**Small molecules identified in soy sauce by LC-MS/MS**

Soy sauce is made by fermenting soybeans, usually together with wheat, using moulds and then a brine fermentation. Liquid samples were extracted with ethanol and analysed by reverse-phase liquid chromatography with positive-mode tandem mass spectrometry. Compounds were named by matching fragment spectra to libraries.

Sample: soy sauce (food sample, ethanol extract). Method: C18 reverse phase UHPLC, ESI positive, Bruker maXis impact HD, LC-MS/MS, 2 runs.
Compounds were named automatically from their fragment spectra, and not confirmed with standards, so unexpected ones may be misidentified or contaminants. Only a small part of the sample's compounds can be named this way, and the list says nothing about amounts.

• 1-beta-D-Glucopyranosyl-tryptophan | found in 2 of 2 runs
• Tetrahydroharman-3-carboxylic acid | found in 2 of 2 runs
• Tryptophan | found in 2 of 2 runs
• Valylproline | found in 2 of 2 runs
• 1-Acetyl-beta-carboline | found in 1 of 2 runs
• 12-Hydroxyjasmonic acid | found in 1 of 2 runs
• Asp-Phe | found in 1 of 2 runs
• Methionine | found in 1 of 2 runs
• pyroGlu-Pro | found in 1 of 2 runs
• Tyrosine | found in 1 of 2 runs
• Tyrosyl-proline | found in 1 of 2 runs

Several tryptophan derivatives appear, including tetrahydroharman-3-carboxylic acid and 1-acetyl-beta-carboline. Beta-carbolines are known to form in fermented and aged foods. The short dipeptides and pyroglutamyl-proline reflect protein breakdown during fermentation.